== DEAD-box ATP-dependent RNA helicase 47, mitochondrial (RH47) in Arabidopsis thaliana ==

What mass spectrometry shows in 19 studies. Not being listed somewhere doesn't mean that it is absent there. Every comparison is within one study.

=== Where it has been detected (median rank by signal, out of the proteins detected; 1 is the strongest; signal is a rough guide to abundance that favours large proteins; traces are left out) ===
* seedling — no. 2800 of 4900 (9 studies, middle half 2300 to 3200)
* whole plant — no. 3100 of 4900 (3 studies, 2100 to 5800)

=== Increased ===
* phosphate vs phosphate-starved, in Arabidopsis thaliana suspension cell cultures: 1.7-fold (n=4)
* imbibed (48 h) vs after-ripened seeds, monosomal fraction, in seeds of Arabidopsis thaliana accession Col-0: quantified only in Col IM mono (n=3)
* clpc1 mutant vs wild type, in seedlings of Arabidopsis thaliana Col-0: 15-fold (n=3)
* gun1-101 clpc1 double mutant (20 days) vs wild type (11 days), in seedlings of Arabidopsis thaliana Col-0: 7.1-fold (n=3)
* lon1-1 mutant vs wild type Col-0, in 8-day-old dark-grown seedlings of Arabidopsis thaliana: 1.8-fold (n=3)
* var1-1 mutant vs wild type, under cold stress at 12 °C, in whole Arabidopsis thaliana plants: 1.7-fold (n=3)

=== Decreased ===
* Cvi-0 vs Col-0, imbibed seeds, monosomal fraction, in seeds of Arabidopsis thaliana accession Cvi-0 vs seeds of Arabidopsis thaliana accession Col-0: 5.2-fold (n=3)
* Cvi-0 vs Col-0, imbibed seeds, polysomal fraction, in seeds of Arabidopsis thaliana accession Cvi-0 vs seeds of Arabidopsis thaliana accession Col-0: 2.9-fold (n=3)
* 12 h white light vs 0 h (etiolated), in whole seedlings of Arabidopsis thaliana Col-0 grown 3 days in the dark: 1.7-fold (n=3)
* 48 h white light vs 0 h (etiolated), in whole seedlings of Arabidopsis thaliana Col-0 grown 3 days in the dark: 1.9-fold (n=3)
* 72 h white light vs 0 h (etiolated), in whole seedlings of Arabidopsis thaliana Col-0 grown 3 days in the dark: 7.1-fold (n=3)
* 96 h white light vs 0 h (etiolated), in whole seedlings of Arabidopsis thaliana Col-0 grown 3 days in the dark: 8.3-fold (n=3)
* cycloheximide (24 h) vs no cycloheximide (24 h), wild type, in 15-day-old Arabidopsis thaliana Col-0 seedlings grown on MS agar with 1% sucrose: 1.8-fold (n=5)
* carbon starvation vs control with carbon, in Arabidopsis thaliana Col-0 plants: 1.7-fold (n=4)
* nitrogen starvation vs control with nitrogen, in Arabidopsis thaliana Col-0 plants: 9.7-fold (n=4)
* carbon starvation vs control with carbon, in atg5 knockout, in Arabidopsis thaliana plants: 4.5-fold (n=4)
* nitrogen starvation vs control with nitrogen, in atg5 knockout, in Arabidopsis thaliana plants: 15-fold (n=4); this study has 4 more such comparisons

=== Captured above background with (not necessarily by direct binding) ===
* UV crosslinked vs non-crosslinked oligo(dT) capture, in oligo(dT) RNA interactome capture pull-downs from leaves of mature Arabidopsis thaliana Col-0 plants: 8.4-fold (n=4)
* inactive proAtLEGbeta-C211A pull-down vs lysate alone, in His-tag pull-downs from leaf lysate of Arabidopsis thaliana VPE0 (legumain-free) mutant plants: 2.6-fold (n=3)
* TurboID-ROP6 pull-down vs TurboID-YFP alone, both IAA-treated, in streptavidin pull-downs from 7-day-old Arabidopsis thaliana seedlings expressing TurboID-Venus-ROP6 vs streptavidin pull-downs from 7-day-old Arabidopsis thaliana seedlings expressing TurboID-YFP: 2.7-fold (n=3)